Arabidopsis thaliana CPL2, RNA polymerase II C-terminal domain phosphatase-like 2

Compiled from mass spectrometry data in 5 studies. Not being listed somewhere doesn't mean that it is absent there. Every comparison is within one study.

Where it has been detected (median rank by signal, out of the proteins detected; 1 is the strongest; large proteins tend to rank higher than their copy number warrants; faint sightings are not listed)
root [#4700 of 7800 (2 studies, 4200 to 5200)]

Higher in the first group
Arabidopsis thaliana plants | nitrogen starvation vs control with nitrogen, in atg7 knockout | 2.2× (n=4)

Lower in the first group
Arabidopsis thaliana plants | carbon starvation vs control with carbon, in atg5 knockout | 3.6× (n=4)

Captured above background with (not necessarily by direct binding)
streptavidin pull-downs from biotin-treated 7-day-old Arabidopsis thaliana seedlings | GBPL3-TurboID-3HA pull-down vs wild-type control pull-down | quantified only in GBPL3 bait (n=2)
biotin-labelled streptavidin pull-downs from transgenic Arabidopsis thaliana seedlings expressing nuclear TurboID-YFP | histone H2B-TurboID pull-down vs nuclear TurboID-YFP control | 3.6× (n=3)